# asnA (Aspartate--ammonia ligase), Bacteroides thetaiotaomicron [Q8A5V7]

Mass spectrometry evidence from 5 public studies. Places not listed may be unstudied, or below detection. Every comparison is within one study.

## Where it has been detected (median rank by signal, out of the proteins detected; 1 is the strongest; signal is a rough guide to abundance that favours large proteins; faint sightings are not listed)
• cultured cells | no. 840 of 1900 (4 studies, 430 to 1000)
• cultured cells (Bacteroides thetaiotaomicron with Agathobacter rectalis) | no. 870 of 2000 (1 study)

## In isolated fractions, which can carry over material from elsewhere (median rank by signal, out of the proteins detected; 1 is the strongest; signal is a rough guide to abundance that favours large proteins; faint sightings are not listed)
• cultured cells, membranes | no. 620 of 3200 (1 study)

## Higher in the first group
• BT1221 (G6PDH) deletion vs wild type — whole cells of Bacteroides thetaiotaomicron VPI-5482 — 1.8x (n=6)

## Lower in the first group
• bamH deletion vs wild type — total membrane fraction of Bacteroides thetaiotaomicron VPI-5482 cultured anaerobically in rich medium — 1.6x (n=3)